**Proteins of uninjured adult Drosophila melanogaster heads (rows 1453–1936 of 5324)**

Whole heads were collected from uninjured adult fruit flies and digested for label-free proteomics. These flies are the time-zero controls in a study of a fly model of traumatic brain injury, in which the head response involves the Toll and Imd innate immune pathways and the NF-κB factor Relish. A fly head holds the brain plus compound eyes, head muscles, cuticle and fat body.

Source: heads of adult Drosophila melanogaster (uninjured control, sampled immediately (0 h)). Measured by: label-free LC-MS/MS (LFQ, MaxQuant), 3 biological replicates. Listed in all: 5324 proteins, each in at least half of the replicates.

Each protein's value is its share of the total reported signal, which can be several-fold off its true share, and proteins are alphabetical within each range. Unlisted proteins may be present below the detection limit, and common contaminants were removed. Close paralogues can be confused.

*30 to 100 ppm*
gene	name
128up	Guanylate binding protein 128up
13506	FI23916p1
15010468	Haloacid dehalogenase-like hydrolase domain-containing protein 2
152078_at	glutaryl-CoA dehydrogenase (ETF)
38C.55	CG2493, isoform A
5PtaseI	5PtaseI, isoform F
Aats-trp	Tryptophanyl-tRNA synthetase
Abcd3	ATP-binding cassette sub-family D member 3
Abi	Abelson interacting protein, isoform C
Abp1	Drebrin-like protein
Acat2	Acetyl-CoA acetyltransferase 2
Acp36DE	Accessory gland protein Acp36DE
Acsf2	Medium-chain acyl-CoA ligase ACSF2, mitochondrial
Ak3	GTP:AMP phosphotransferase, mitochondrial
Alk	Anaplastic lymphoma kinase, isoform A
amon	Neuroendocrine convertase 2
Amy-p/Amy-d	Alpha-amylase A
Ance	Angiotensin-converting enzyme
anon-35F/36A	NIF3-like protein 1
anon-37B-2	Calcium load-activated calcium channel
anon-EST:Posey268	RE33981p
Anp32a	Acidic leucine-rich nuclear phosphoprotein 32 family member A
AnxB11	Annexin B11
Aos1	Activator of SUMO 1
AOX1	Aldehyde oxidase 1
AP-1mu	Adaptor protein complex 1, mu subunit
AP-2sigma	AP complex subunit sigma
Arl8	ADP-ribosylation factor-like protein 8
aru	Arouser
Atf-2	LP09747p
atl	Atlastin
ATPsynCF6	ATP synthase-coupling factor 6, mitochondrial
Atx2	Ataxin-2 homolog
babos	Babos, isoform A
bai	Transmembrane emp24 domain-containing protein bai
Bap55	Brahma associated protein 55kD
bark	Protein bark beetle
BcDNA.GH06032	Cation-transporting ATPase
BcDNA:GH04637	CG3530, isoform A
BcDNA:GH04922	Uncharacterized protein, isoform A
BcDNA:RE55923	Uncharacterized protein, isoform M
BcDNA:RE68569	RE68569p
BcDNA:RH12290	CG9691, isoform A
BcDNA:RH17411	GEO09647p1
BcDNA:RH37844	RH37844p
BcDNA:RH61753	MICOS complex subunit MIC10
BEST:GH09055	CG4408, isoform B
BEST:GH09393	UDP-glucuronosyltransferase
BEST:LD29996	GH21273p
BEST:LD38280	CG9281, isoform B
beta-Man	Beta-Mannosidase, isoform A
BG00376	Protein tweety homolog
BG:DS09217.4	Leucine carboxyl methyltransferase 1
bgm	Very long-chain-fatty-acid--CoA ligase bubblegum
boca	LDLR chaperone boca
brm	ATP-dependent helicase brm
Cad99C	Cadherin-99C
CaMKI	Calcium/calmodulin-dependent protein kinase I, isoform I
Capr	Caprin homolog
caz	RNA-binding protein cabeza
Cbs	Cystathionine beta-synthase
Ccp84Ag	Ccp84Ag
CDase	Neutral ceramidase
ced-6	PTB domain-containing adapter protein ced-6
CG10135	MIP06012p
CG10467-RA	Aldose 1-epimerase
CG10550-RB	FI19804p1
CG10731-RA	Uncharacterized protein, isoform B
CG11378-RA	EG:BACR42I17.2 protein
CG11473-RA	IP03937p
CG12170	3-oxoacyl-[acyl-carrier-protein] synthase
CG12375	Beta-lactamase-like protein 2 homolog
CG12531-RA	Uncharacterized protein, isoform B
CG12926	RE39480p
cg1316	RE70333p
CG1358-RB	CG1358, isoform A
CG15080	Mucin-5AC
CG15117-RC	Beta-glucuronidase
CG15118	Uncharacterized protein, isoform E
CG1513-RA	Oxysterol-binding protein
CG15187	Uncharacterized protein, isoform C
CG15293-RA	FI20725p1
CG1532	CG1532, isoform A
CG15359	GH27779p
cg16820	GH15921p
CG16826	Uncharacterized protein, isoform A
CG17029	Inositol-1-monophosphatase
CG1737-RA	CG1737, isoform A
CG1751	Signal peptidase complex subunit 2
CG17544	Acyl-coenzyme A oxidase
CG17556-RA	CG3678, isoform A
CG17837	GH12395p
CG2663	CG2663, isoform A
CG2807	CG2807, isoform A
CG2915	Zinc carboxypeptidase A 1
CG2970	CG2970, isoform A
CG31149-RA	Uncharacterized protein, isoform H
CG32225-RA	Lysosome-associated membrane glycoprotein 2-like luminal domain-containing protein
CG32407	Uncharacterized protein, isoform A
CG32500	NFU1 iron-sulfur cluster scaffold homolog, mitochondrial
CG3305-RA	Lysosome-associated membrane glycoprotein 5
CG33085	CG9510, isoform B
CG33090	Non-lysosomal glucosylceramidase
CG34120	Lipid droplet defective, isoform D
CG3603	CG3603, isoform A
CG3940	CG3940, isoform A
CG4019-RC	CG4019, isoform A
CG42321-RH	Phospholipid-transporting ATPase
CG42361-RA	MIP03955p
CG42813-RA	Uridine diphosphate glucose pyrophosphatase NUDT14
CG4538-RA	CG4538, isoform A
CG4972-RA	Nicalin
CG5045	ATP-dependent Clp protease proteolytic subunit
CG5065	Putative fatty acyl-CoA reductase CG5065
CG5162	CG5162, isoform A
CG5554	CG5554, isoform A
CG5641	Interleukin enhancer-binding factor 2 homolog
CG5721	Armadillo repeat-containing protein 6 homolog
CG5758	GH27705p
CG6044	RH44966p
CG6415	Aminomethyltransferase
CG6707-RB	Phosphatidylinositol-4,5-bisphosphate 4-phosphatase
CG6908	CG6908, isoform B
CG6950-RC	CG6950, isoform A
CG7546	CG7546, isoform B
CG7766	Probable phosphorylase b kinase regulatory subunit alpha
CG7956-RA	CG7956, isoform D
CG8331	Receptor expression-enhancing protein
CG8500-RA	CG8500, isoform A
CG8586-RA	CG8586, isoform A
CG8839	CG8839, isoform A
CG8858	Proteasome-associated protein ECM29 homolog
CG8861	GH27383p
CG9112	Reticulocalbin-3
CG9368-RA	CG9368, isoform A
CG9471-RA	CG9471, isoform A
CG9917-RA	CG9917, isoform A
chb	CLIP-associating protein
CHOp24	CHOp24, isoform A
ChT	High-affinity choline transporter 1
Cht6	Chitinase 6, isoform C
Cht7	Chitinase 7
CIAPIN1	Anamorsin homolog
cib	Ciboulot, isoform A
cindr	SD08724p
CkIalpha	Casein kinase I isoform alpha
clu	Protein clueless
cmb	Combover, isoform D
cno	Canoe, isoform E
Con	Connectin
COX7AL2	Cytochrome c oxidase subunit 7A-like 2, isoform A
cpb	F-actin-capping protein subunit beta
Cpr11B	CG2555-PA
Cpr47Ee	Cuticular protein 47Ee
Cpr64Ab	Cuticular protein 64Ab
Cpr64Ad	Cuticular protein 64Ad
Cpsf6	Cleavage and polyadenylation specificity factor subunit 6
CT19169	GH09241p
CT39634	Uncharacterized protein, isoform B
Ctl1	Choline transporter-like 1
CtsL2	LD36817p
Cyp4d21	Probable cytochrome P450 4d21
Cyp6a20	Probable cytochrome P450 6a20
CysRS	Cysteine--tRNA ligase, cytoplasmic
dally	Division abnormally delayed protein
Desat1	Fatty acid desaturase
Dg	Dystroglycan type III
Dhod	Dihydroorotate dehydrogenase (quinone), mitochondrial
DhpD	Guanine deaminase
dl	Embryonic polarity protein dorsal
Dmel\CG10184	LD34157p
Dmel\CG11151	GEO07753p1
Dmel\CG1136	GH27759p
Dmel\CG11594	FGGY carbohydrate kinase domain-containing protein
Dmel\CG12237	LP01149p
Dmel\CG12814	Uncharacterized protein, isoform D
Dmel\CG13044	LP19160p
Dmel\CG13056	GEO13385p1
Dmel\CG13065	GEO08383p1
Dmel\CG1309	GH07444p
Dmel\CG13630	Methionine aminopeptidase
Dmel\CG13907	GH22266p
Dmel\CG1416	CG1416, isoform A
Dmel\CG14275	GEO08095p1
Dmel\CG14830	FI19525p1
Dmel\CG15369	GEO12084p1
Dmel\CG15414	IP10807p
Dmel\CG1572	CG1572, isoform A
Dmel\CG17514	Lethal (3) 80Fj, isoform A
Dmel\CG17549	Uncharacterized protein, isoform B
Dmel\CG17593	PAT complex subunit CCDC47
Dmel\CG1943	CG1943, isoform A
Dmel\CG1983	Pyridoxal phosphate homeostasis protein
Dmel\CG2233	GH20802p
Dmel\CG32638	FI19011p1
Dmel\CG34382	Uncharacterized protein, isoform D
Dmel\CG3689	CG3689, isoform C
Dmel\CG43102	Uncharacterized protein, isoform A
Dmel\CG4752	FI03324p
Dmel\CG4842	Fat body protein 2
Dmel\CG5068	Protein phosphatase methylesterase 1
Dmel\CG5112	LD38433p
Dmel\CG5126	LD42035p
Dmel\CG5377	FI07666p
Dmel\CG5567	FI11325p
Dmel\CG5599	Dihydrolipoamide acetyltransferase component of pyruvate dehydrogenase complex
Dmel\CG6225	CG6225, isoform A
Dmel\CG6465	N-acyl-aliphatic-L-amino acid amidohydrolase
Dmel\CG6830	RE03989p
Dmel\CG7135	CHK kinase-like domain-containing protein
Dmel\CG8086	CG8086, isoform M
Dmel\CG8176	CG8176, isoform G
Dmel\CG8184	CG8184, isoform G
Dmel\CG8199	2-oxoisovalerate dehydrogenase subunit alpha
Dmel\CG8417	Mannose-6-phosphate isomerase
Dmel\CG8507	LD29322p
Dmel\CG8993	GEO01508p1
Dmel\CG9257	Malectin domain-containing protein
Dmel\CG9498	FI04444p
Dmel\CG9775	CG9775, isoform A
DmRH27	ATP-dependent RNA helicase DDX42
DNaseII	Deoxyribonuclease II
Dscam1	Cell adhesion molecule Dscam1
Dsp1	High mobility group protein DSP1
Dys	Dystrophin, isoforms A/C/F/G/H
E(bx)	Nucleosome-remodeling factor subunit NURF301
EbpII	Ejaculatory bulb-specific protein 2
Ect3	Beta-galactosidase
eff	Ubiquitin-conjugating enzyme E2-17 kDa
EG:100G10.7	EG:100G10.7 protein
EG:125H10.1	CG3777, isoform A
EG:BACR7A4.14	EG:BACR7A4.14 protein
eIF-4B	Eukaryotic initiation factor 4B, isoform B
eIF2beta	Eukaryotic translation initiation factor 2 subunit 2
eIF3g1	Eukaryotic translation initiation factor 3 subunit G-1
eIF3j	Eukaryotic translation initiation factor 3 subunit J
eIF3k	Eukaryotic translation initiation factor 3 subunit K
eIF4E1	Eukaryotic translation initiation factor 4E1
eIF5B-RB	LD42524p1
Enoph	Enolase-phosphatase E1
epsilonCOP	Coatomer subunit epsilon
Faa	Fumarylacetoacetase
Fife	Fife, isoform D
Fkbp39	39 kDa FK506-binding nuclear protein
FOHSDR	Uncharacterized protein
for	cGMP-dependent protein kinase, isozyme 2 forms cD4/T1/T3A/T3B
fs(1)h	Homeotic protein female sterile
Fs(2)Ket	Importin subunit beta
FucT6	Alpha-(1,6)-fucosyltransferase
fwe	Calcium channel flower
Galt	Probable galactose-1-phosphate uridylyltransferase
Gbp2	GH14572p
Gclc	Glutamate--cysteine ligase
GCS1	Mannosyl-oligosaccharide glucosidase
gfzf	GST-containing FLYWCH zinc-finger protein, isoform E
Gint3	GDI interacting protein 3, isoform B
Gli	RE15719p
GlnRS	Probable glutamine--tRNA ligase
GluClalpha	Glutamate-gated chloride channel
GlyT	Transporter
Gprk1	G protein-coupled receptor kinase 1
Gprk2	G protein-coupled receptor kinase 2
Grasp65	Grasp65
GstE11	Glutathione S transferase E11, isoform A
GstE13	Glutathione S transferase E13, isoform A
gw	Protein Gawky
Hacl	2-hydroxyacyl-CoA lyase
Hcs	Holocarboxylase synthetase, isoform A
HDAC1	Histone deacetylase HDAC1
heph	Hephaestus, isoform G
hfp	Poly(U)-binding-splicing factor hfp
HisRS	histidine--tRNA ligase
Hk	Hyperkinetic, isoform F
Hml	Hemolectin
hoip	NHP2-like protein 1 homolog
Hykk	Hydroxylysine kinase
IM33	Immune induced molecule 33, isoform A
inaF-B	GEO10024p1
Inx3	Innexin inx3
Iswi	Chromatin-remodeling complex ATPase chain Iswi
Ivd	Isovaleryl-CoA dehydrogenase, mitochondrial
Jheh1	Epoxide hydrolase
Jupiter	Microtubule-associated protein Jupiter
kis	Kismet, isoform F
krz	Kurtz arrestin
kuk	Kugelkern, isoform A
La	AT22034p
Larp4B	La-related protein Larp4B
LBR	Lamin-B receptor
LeuRS-m	leucine--tRNA ligase
lincRNA.S9473	CG9784, isoform A
Lis-1	Lissencephaly-1 homolog
LKR	Lysine ketoglutarate reductase/saccharopine dehydrogenase, isoform A
loopin-1	Cytosol aminopeptidase
Lpin	Lipin, isoform C
lqf	Liquid facets
ltl	FI03225p
lwr	Dorsal interacting protein 4
mago	Protein mago nashi
mahj	Protein mahjong
Marc	FI02892p
mbc-RA	FI24101p1
Mccc1	CG2118, isoform A
Mccc2	Probable methylcrotonoyl-CoA carboxylase beta chain, mitochondrial
Mettl9	GH17155p
mge	Mitochondrial import receptor subunit TOM22 homolog
mindy3	Ubiquitin carboxyl-terminal hydrolase MINDY-3 homolog
Mnr	GH09530p
mRpS5	Mitochondrial ribosomal protein S5, isoform A
msn	Misshapen, isoform A
Msr-110	EN protein binding protein
mt:CoI	Cytochrome c oxidase subunit 1
mt:Cyt-b	Cytochrome b
mTor	Serine/threonine-protein kinase mTor
Mtp	Microsomal triacylglycerol transfer protein
Myo10A	Myosin 10A, isoform C
Myo31DF	Unconventional myosin ID
Nak	Numb-associated kinase, isoform A
Naprt	Nicotinate phosphoribosyltransferase
Naus	CTTNBP2 N-terminal-like protein
Nckx30C	Sodium/potassium/calcium exchanger Nckx30C
ND-20L	NADH dehydrogenase (Ubiquinone) 20 kDa subunit-like, isoform A
ND-B14	NADH dehydrogenase (Ubiquinone) B14 subunit, isoform A
NdufV3	NADH:ubiquinone oxidoreductase subunit V3
nebu	HL01062p
Nepl15	FI07649p
Neurochondrin	Neurochondrin homolog
Nmdmc	Bifunctional methylenetetrahydrofolate dehydrogenase/cyclohydrolase, mitochondrial
Nmt	Glycylpeptide N-tetradecanoyltransferase
nocte	LP18708p
nop5	CG10206 protein
Nop60B	H/ACA ribonucleoprotein complex subunit 4
Not1	Not1, isoform F
Npc2h	GEO08227p1
Npl4	Nuclear protein localization protein 4 homolog
Nrd1	FI23714p1
nst	Phosphoacetylglucosamine mutase
NTPase	NTPase, isoform F
NUCB1	IP03868p
nudC	Nuclear migration protein nudC
numb	Protein numb
Nup154	Nuclear pore complex protein Nup154
Nup205	Nuclear pore complex protein Nup205
O-fut1	GDP-fucose protein O-fucosyltransferase 1
Oat	Ornithine aminotransferase, mitochondrial
Obp56e	Odorant-binding protein 56e, isoform B
Osbp	Oxysterol-binding protein
Ote	Otefin
P5cr	Pyrroline-5-carboxylate reductase
Pabp2	Polyadenylate-binding protein 2
Pacs	AT03104p
Paf-AHalpha	Platelet-activating factor acetylhydrolase IB subunit beta homolog
Papss	LD25351p
parvin	GH23568p
path	Proton-coupled amino acid transporter-like protein pathetic
Pde6	cGMP-specific 3',5'-cyclic phosphodiesterase
Pef	GH27120p
Pepck1	Phosphoenolpyruvate carboxykinase [GTP]
Pgls	Probable 6-phosphogluconolactonase
Phm	Peptidylglycine alpha-hydroxylating monooxygenase
pins	Rapsynoid
pix	Protein Pixie
Plap	Phospholipase A2 activator protein, isoform A
plx	Pollux protein
Pmi	Transmembrane protein 11 homolog, mitochondrial
Pmm45A	Phosphomannomutase 45A
Polr2A	DNA-directed RNA polymerase II subunit RPB1
Polr2B	DNA-directed RNA polymerase II subunit RPB2
pont	RuvB-like helicase 1
Pp1-87B	Serine/threonine-protein phosphatase alpha-2 isoform
Ppat-Dpck	Bifunctional phosphopantetheine adenylyltransferase-Dephospho-CoA kinase
PpD3	protein-serine/threonine phosphatase
ppl	Glycine cleavage system H protein, mitochondrial
prc	Pericardin
Ptp69D	Tyrosine-protein phosphatase 69D
Ptpa	Serine/threonine-protein phosphatase 2A activator
Pvr	PDGF-and VEGF-receptor related, isoform G
pyd3	Beta-alanine synthase
qkr58E-1	GH05812p
qkr58E-2	Quaking related 58E-2, isoform A
qm	Quemao, isoform A
qsm	GH08941p
Rab14	Ras-related protein Rab-14
Rac1	Ras-related protein Rac1
Rae1	Protein Rae1
RanGAP	Ran GTPase-activating protein
Ras64B	Ras-like protein 2
raw	Raw, isoform A
Rdl	Gamma-aminobutyric acid receptor subunit beta
rept	RuvB-like helicase 2
retm	Real-time, isoform B
Rh3	Opsin Rh3
Rh4	Opsin Rh4
RhoGAPp190	Rho GTPase-activating protein 190
RIC-3	RIC-3, isoform N
ric8a	Chaperone Ric-8
Rme-8	Receptor mediated endocytosis 8, isoform B
RnpS1	LD23870p
Roe1	GrpE protein homolog, mitochondrial
rogdi	Protein rogdi
Rox8	Rox8, isoform B
Rpn12	26S proteasome regulatory complex subunit p30
Rsf1	RNA-binding protein Rsf1
RSG7	LP21163p
rush	Pleckstrin homology domain-containing family F member 1 homolog
S-Lap1	Cytosol aminopeptidase
S-Lap7	Cytosol aminopeptidase
Saf-B	Scaffold attachment factor B, isoform B
sas	Putative epidermal cell surface receptor
SCaMC	GH25190p
Scamp	Secretory carrier-associated membrane protein
SCAR	Wiskott-Aldrich syndrome protein family member
Sccpdh2	RH49330p
sds22	GH07711p
Sec16	Secretory 16, isoform H
Sec61beta	Protein transport protein Sec61 subunit beta
Set	Protein SET
Sf3b3	Splicing factor 3B subunit 3
Sgsh	N-sulfoglucosamine sulfohydrolase
SH3PX1	Sorting nexin
Shal	Potassium voltage-gated channel protein Shal
Sin3A	Sin3A, isoform H
Sip1	GH04176p
SkpA	GEO01111p1
sky	GTPase-activating protein skywalker
Snx1	FI18122p1
Snx6	Sorting nexin 6, isoform B
Sp7	Serine protease 7
SpdS	Spermidine synthase, isoform A
SPE	Spaetzle-processing enzyme
SPH211	Uncharacterized protein, isoform B
Sph242	Phenoloxidase-activating factor 2
spidey	RH59310p
Spn	Spinophilin, isoform G
Spn27A	Serine protease inhibitor 27A
Spn42Da	IP16419p
Spn42Dd	Serine protease inhibitor 42Dd
sqh	Myosin regulatory light chain sqh
Src42A	Tyrosine-protein kinase Src42A
Srp54	LD29830p
Srp54k	Signal recognition particle 54 kDa protein
sturkopf	Lipid droplet-associated hydrolase
Svil	Uncharacterized protein, isoform AE
sw	Cytoplasmic dynein 1 intermediate chain
sxc	O-glycosyltransferase
syd	JNK-interacting protein 3
Syn2	RE68725p
Syngr	Synaptogyrin
Tango1	Transport and Golgi organization protein 1
Tapdelta	Translocon-associated protein subunit delta
Tecr	very-long-chain enoyl-CoA reductase
tensin	SD01953p
Tep3	TEP1-F
TFAM	LD40493p
thoc7	THO complex protein 7
Tom20	LD34461p
TotC	Protein Turandot C
TpnC4	RH03361p
trc	Serine/threonine-protein kinase tricornered
trio	Guanine-nucleotide-exchange-factor TRIO
trpl	Transient-receptor-potential-like protein
Tsp	Putative thrombospondin
Tsp42Ee	Tetraspanin
tsu	RNA-binding protein 8A
Ttd14	TRPL translocation defect protein 14
ttm50	Mitochondrial import inner membrane translocase subunit TIM50-C
twf	Twinfilin
U2af50	Splicing factor U2AF 50 kDa subunit
Ubc10	Ubiquitin-conjugating enzyme E2-18 kDa
Ufd1	Ubiquitin fusion degradation protein 1 homolog
Ugt302C1	GM04645p
Ulp1	BcDNA.GH02751
unc-119	Protein unc-119 homolog
und	Methionine aminopeptidase 2
v(2)k05816	Fatty acid synthase 2, isoform A
Vap-33B	Uncharacterized protein, isoform D
VGAT	Vesicular GABA transporter
VGlut	Vesicular glutamate transporter, isoform A
Vps60	Charged multivesicular body protein 5
Vta1	Vacuolar protein sorting-associated protein VTA1 homolog
wdp	Protein windpipe
y	Protein yellow
Yp1	Vitellogenin-1
Yp3	Vitellogenin-3